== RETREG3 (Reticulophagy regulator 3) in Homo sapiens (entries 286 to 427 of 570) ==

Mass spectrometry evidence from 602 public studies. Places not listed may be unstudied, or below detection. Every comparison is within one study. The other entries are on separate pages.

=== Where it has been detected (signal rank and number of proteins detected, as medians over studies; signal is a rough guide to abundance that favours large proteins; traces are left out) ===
neurons — no. 3500 of 5800 (1 study)
neural progenitor cells — no. 3700 of 6500 (2 studies, 3600 to 3800)
BT-549 cells — no. 3900 of 7000 (1 study)
HUVEC-CS cells — no. 3600 of 5900 (1 study)
293T cells — no. 4100 of 7600 (1 study)
SK-MEL-2 cells — no. 3800 of 6600 (1 study)
cardiac organoids — no. 3300 of 5000 (2 studies, 2200 to 4400)
KM12 cells — no. 3800 of 6700 (1 study)
HT-1080 cells — no. 4200 of 8200 (3 studies, 3200 to 5200)
prostate cancer cells — no. 4300 of 8400 (2 studies, 4100 to 4500)
iPSC-derived cardiac cells — no. 3900 of 6800 (1 study)
Huh7 cells (Homo sapiens with Severe acute respiratory syndrome coronavirus 2) — no. 4100 of 7600 (1 study)
Caco-2 cells — no. 3300 of 4900 (4 studies, 1800 to 3600)
SK-MEL-28 cells — no. 4900 of 11000 (1 study)
A375 cells — no. 3800 of 6400 (8 studies, middle half 3300 to 4100)
THP-1 cells — no. 3800 of 6200 (3 studies, 3600 to 3800)
colon mucosa — no. 3300 of 4900 (1 study)
LS1034 cells — no. 4200 of 7900 (1 study)
293T cells (Homo sapiens with Severe acute respiratory syndrome coronavirus 2) — no. 4100 of 7600 (1 study)
A549 cells (Homo sapiens with Simian adenovirus Y25 with Severe acute respiratory syndrome coronavirus 2) — no. 3800 of 6400 (1 study)
liver spheroids — no. 3700 of 5900 (1 study)
choroid plexus organoids — no. 3800 of 6300 (1 study)
RKO cells — no. 4100 of 7300 (2 studies, 3600 to 4700)
pancreatic neuroendocrine neoplasm — no. 4000 of 7000 (1 study)
lung tumor — no. 4000 of 6800 (2 studies, 3500 to 4500)
brain organoids (Homo sapiens with Oropouche virus) — no. 3500 of 5200 (1 study)
Huh7 cells (Homo sapiens with MERS coronavirus) — no. 4000 of 6900 (1 study)
mobilized peripheral blood CD34+ cells — no. 4400 of 8300 (1 study)
JJN-3 cells — no. 4500 of 8400 (1 study)
vertebra — no. 3700 of 5700 (1 study)
A549 cells (Homo sapiens with Human adenovirus C serotype 5) — no. 3700 of 5600 (1 study)
brain microvascular endothelial cells — no. 4000 of 6500 (2 studies, 3500 to 4500)
SaOS-2 cells — no. 4100 of 7000 (1 study)
blood neutrophils — no. 3500 of 5000 (1 study)
A-498 cells — no. 4300 of 7400 (1 study)
Ewing sarcoma cells — no. 4300 of 7300 (1 study)
telencephalic organoids — no. 3900 of 5900 (1 study)
HPAC cells — no. 4000 of 6100 (1 study)
SCaBER cells — no. 3700 of 5400 (1 study)
Hep3B2.1-7 cells — no. 4100 of 6600 (1 study)
pancreatic stroma — no. 3700 of 5300 (1 study)
kidney tubulointerstitium — no. 4200 of 6800 (1 study)
ARPE-19 cells — no. 4700 of 8300 (1 study)
Panc 10.05 cells — no. 3800 of 5500 (1 study)
Jurkat cells — no. 4400 of 7500 (5 studies, 3300 to 4700)
DKFZ-BT66 cells — no. 3900 of 5700 (1 study)
MDA-MB-468 cells — no. 5400 of 11000 (1 study)
U2OS cells — no. 4500 of 7500 (8 studies, middle half 3200 to 5100)
NCI-H929 cells — no. 4800 of 8500 (1 study)
white matter — no. 4300 of 6900 (1 study)
colorectal cancer organoids — no. 4100 of 6300 (2 studies, 3900 to 4300)
LS180 cells — no. 5500 of 11000 (1 study)
GP2d cells — no. 4300 of 6700 (1 study)
Huh7 cells (Homo sapiens with SARS coronavirus) — no. 4200 of 6500 (1 study)
HCCLM3 cells — no. 4000 of 5800 (1 study)
prefrontal cortex — no. 4900 of 8500 (1 study)
gastric cancer cell lines — no. 4600 of 7500 (1 study)
MRC-5 cells (Homo sapiens with Simian adenovirus Y25 with Severe acute respiratory syndrome coronavirus 2) — no. 4100 of 5900 (1 study)
iPSC-derived astrocytes (Homo sapiens with JC polyomavirus) — no. 4700 of 7600 (1 study)
BE(2)-C cells — no. 4800 of 7400 (1 study)
SNU-423 cells — no. 4500 of 6600 (1 study)
trophectoderm-like cells — no. 5200 of 8600 (1 study)
BLM cells — no. 4900 of 7700 (1 study)
iPSC-derived retinal pigment epithelium — no. 4900 of 7600 (1 study)
TEX cells — no. 4700 of 6800 (1 study)
SK-MEL-147 cells — no. 5100 of 8000 (1 study)
A549 cells (Homo sapiens with Influenza A virus) — no. 5300 of 8600 (3 studies, 3300 to 5500)
embryonic stem cells — no. 4800 of 7200 (5 studies, 3300 to 6200)
foreskin fibroblasts — no. 4900 of 7200 (1 study)
embryoid bodies — no. 5600 of 9500 (1 study)
NALM-6 cells — no. 5300 of 8100 (1 study)
fibroblasts (Homo sapiens with Murine respirovirus) — no. 5100 of 7300 (1 study)
mammary xenograft tumor (Homo sapiens with Mus musculus) — no. 5400 of 8100 (1 study)
MEL202 R625G-DEG cells — no. 5400 of 7900 (1 study)
SNU-C5 cells (Homo sapiens with Escherichia coli) — no. 6000 of 9100 (1 study)
1321N1 cells — no. 6800 of 11000 (1 study)
Merkel cell carcinoma xenograft tumor (Homo sapiens with Mus musculus) — no. 7000 of 11000 (1 study)

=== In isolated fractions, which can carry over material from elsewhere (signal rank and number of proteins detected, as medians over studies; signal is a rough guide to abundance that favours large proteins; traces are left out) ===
P493-6 cells, membranes — no. 330 of 2700 (1 study)
A549 cells, early endosomes (Homo sapiens with Influenza A virus) — no. 700 of 7400 (1 study)
A549 cells, late endosomes (Homo sapiens with Influenza A virus) — no. 820 of 7200 (1 study)
rhabdomyosarcoma cells, membranes — no. 860 of 4500 (1 study)
IMR-5 cells, plasma membrane — no. 870 of 4500 (1 study)
IMR-90 cells, soluble fraction — no. 1200 of 7100 (1 study)
Kelly cells, plasma membrane — no. 930 of 3400 (1 study)
MDA-MB-231 cells, membranes — no. 1100 of 4300 (1 study)
glioblastoma cells, mitochondria-associated membranes — no. 1400 of 7500 (1 study)
neuroblastoma xenograft, plasma membrane — no. 1100 of 4500 (1 study)
HEK293 cells, mitochondria — no. 1500 of 7000 (2 studies, 1000 to 1900)
SK-N-AS cells, plasma membrane — no. 1200 of 4400 (1 study)
liver, microsomes — no. 1100 of 3800 (1 study)
SK-N-BE(2)-C cells, plasma membrane — no. 1400 of 4900 (1 study)
HEK293F cells, cytoplasm — no. 1500 of 5700 (1 study)
SH-SY5Y cells, plasma membrane — no. 1400 of 4600 (1 study)
NB-EBC1 cells, plasma membrane — no. 1500 of 5000 (1 study)
NGP cells, plasma membrane — no. 1600 of 5500 (1 study)

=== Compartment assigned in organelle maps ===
endoplasmic reticulum — MRC-5 cells, HEK293 cells, SGBS adipocytes, THP-1 cells, iNeurons
cytoplasm (UniProt gives endoplasmic reticulum) — MRC-5 cells, fibroblasts

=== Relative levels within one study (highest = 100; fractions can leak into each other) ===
T47D cells 100, HCC38 cells 87, HCC1419 cells 86, MDA-MB-157 cells 73, down to HCC1143 cells 52
MDA-MB-231 cells 100, HCC1599 cells 76, MDA-MB-468 cells 69, SUM185PE cells 62, down to HCC2157 cells 47
hepatocytes 100, hepatic stellate cells 29, liver sinusoidal endothelial cells 21, Kupffer cells 4
SK-MEL-3 cells 100, SK-MEL-1 cells 90, G-361 cells 55, RPMI-7951 cells 47, down to A375 cells 27
SNU-387 cells 100, SNU-182 cells 87, HepG2 cells 86, HLF cells 59, down to PH5CH hepatocytes 42
MCF7 cells 100, A431 cells 83, SK-MEL-2 cells 81, NCI-H1975 cells 78, down to SK-MEL-147 cells 35
SNU-387 cells 100, SNU-182 cells 88, HepG2 cells 86, HLF cells 60, down to PH5CH cells 42
fractions of neural stem cells: cytosol 100, whole 96, nucleus 46
fractions of HEK293T cells: REEP5-positive ER membrane vesicles 100, microsomes 16, whole 11
fractions of HEK293T cells: SEC61b-positive ER membrane vesicles 100, microsomes 24, whole 10
fractions of MDA-MB-231 cells: blebbisomes 100, large extracellular vesicles 86, motile vesicles 65, small extracellular vesicles 25

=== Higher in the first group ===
CR-1-31-B (10 nM, 36 h) vs DMSO, in human A375 melanoma cells: 1.7-fold (n=4)
osteogenic induction for 14 days vs growth medium (day 0), mock control cells, in human ASC/TERT1 adipose-derived mesenchymal stem cells carrying an empty vector: 2.8-fold (n=3)
tazemetostat vs DMSO, wild-type HIV-1 infection, in human CD4+ T cells infected in vitro with wild-type HIV-1: 2-fold (n=6)
development group (neonates and infants) vs children and adults, in brain microvessels isolated from post-mortem human cortex: 2-fold (n=10)
1% O2 vs 20% O2 for 7 days, in primary human coronary artery endothelial cells cultured for 7 days: 1.7-fold (n=5)
cortical organoids (IDMA medium) vs undifferentiated iPSCs, in 10-week cortical organoids differentiated from human induced pluripotent stem cells vs human induced pluripotent stem cells (UCLiOO017-A-1 line): 3.3-fold (n=3)
cortical organoids (BrainPhys medium) vs undifferentiated iPSCs, in 10-week cortical organoids differentiated from human induced pluripotent stem cells vs human induced pluripotent stem cells (UCLiOO017-A-1 line): 3.9-fold (n=3)
covalent PIN1 inhibitor CL41 vs DMSO, in cultured human cells: 1.3-fold (n=2)
Torin plus ATR inhibitor vs Torin alone, in cultured human cells (FamC set): 1.4-fold (n=4)
Torin plus ATR inhibitor vs Torin alone, in cultured human cells (FamB set): 1.3-fold (n=4)
STM METTL3 inhibitor vs DMSO, in cultured human cells: 1.6-fold (n=4)
LIN28B siRNA vs non-targeting control siRNA, in human Daoy medulloblastoma cells: 1.6-fold (n=3)
HA-tagged Orf9b expression vs mock, in TOM70 knockdown cells, in human HEK293 cells grown on galactose medium: quantified only in KD Orf9b (n=4)
hypoxia (1% O2, 1 week) vs normoxia (21% O2), in human HEK293 wild-type cells: 1.7-fold (n=3)
LYSET knockout vs wild type, in lysosomes purified from human HEK293T cells: 2.4-fold (n=3)
testosterone, follistatin and myokine cocktail combined vs untreated, in human embryonic stem cell-derived skeletal muscle myotubes (GENEA016 line) differentiated in culture: 1.6-fold (n=3)
10 µM DUBTAC A1 (48 h) vs DMSO, in human Huh7 cells: 1.7-fold (n=3)
Inflachromene (5 days) vs untreated, in proliferative early-passage human IMR90 lung fibroblasts: 1.6-fold (n=3)
Ngn2-induced neurons (18 days) vs hiPSCs, in human hiPSC-derived Ngn2-induced neurons vs human hiPSCs: 4.4-fold (n=2)
ATG12 knockout vs wild type, in day-12 induced neurons derived from human H9 embryonic stem cells: 1.4-fold (n=3)
FAM134C-GFP expression vs wild type, in human H9 embryonic stem cell-derived induced neurons at day 12 of differentiation: 1.8-fold (n=3)
FAM134C-GFP rescue vs double knockout without rescue, in human H9 embryonic stem cell-derived induced neurons at day 12 of differentiation: 12-fold (n=3)
ATG12 knockout vs wild type, in human H9 embryonic stem cell-derived induced neurons at day 20 of differentiation: 2-fold (n=4)
day 7 of neuronal induction vs undifferentiated iPSCs, in human iPSC-derived cells carrying doxycycline-inducible NGN2, cultured feeder-free: 2-fold (n=3)
day 14 of neuronal induction vs undifferentiated iPSCs, in human iPSC-derived cells carrying doxycycline-inducible NGN2, cultured feeder-free: 1.7-fold (n=3)
JC polyomavirus infection (day 28) vs mock infection, in small extracellular vesicles from the supernatant of human iPSC-derived astrocytes: 2.1-fold (n=4)
iPSC-derived endothelial cells (day 21) vs undifferentiated iPSCs, in human iPSC-derived endothelial cells vs human induced pluripotent stem cells: 1.9-fold (n=3)
day 17 of differentiation vs day 0, in human induced pluripotent stem cells differentiated into keratinocytes in culture: 2.2-fold (n=5)
day 7 of neuronal differentiation vs undifferentiated iPSCs, in human KOLF2.1J iPSCs differentiated into neurons in culture: 1.8-fold (n=5)
day 4 of differentiation vs day 0 iPSCs, in human Ff-I01 iPSCs differentiated into hepatocyte-like cells in 2D culture: 1.7-fold (n=2)
day 7 of differentiation vs day 0 iPSCs, in human Ff-I01 iPSCs differentiated into hepatocyte-like cells in 2D culture: 2.6-fold (n=3)
day 9 of differentiation vs day 0 iPSCs, in human Ff-I01 iPSCs differentiated into hepatocyte-like cells in 2D culture: 2.2-fold (n=3)
day 11 of differentiation vs day 0 iPSCs, in human Ff-I01 iPSCs differentiated into hepatocyte-like cells in 2D culture: 2.1-fold (n=3); this study has 3 more such comparisons
ATP6V1E1 knockdown vs non-targeting control, in lysosomes isolated by Lyso-IP from human K562 CRISPRi cells (total lysosomal extract): 2.2-fold (n=3)